## Danio rerio Nucleoporin NUP42 (si:dkey-24l11.2)

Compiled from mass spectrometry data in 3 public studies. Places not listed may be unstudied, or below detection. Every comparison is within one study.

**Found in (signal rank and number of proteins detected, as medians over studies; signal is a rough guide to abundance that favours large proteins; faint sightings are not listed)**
• liver: #1700 of 5200 (1 study)
• embryo: #3600 of 7700 (1 study)

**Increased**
• zebrafish PAC2 embryonic cell line cultured cells | day 14 (stationary phase) vs day 8 (exponential phase) | 1.6× (n=4)
• zebrafish PAC2 embryonic cell line cultured cells | day 28 (late stationary phase) vs day 4 (early exponential phase) | 1.8× (n=3)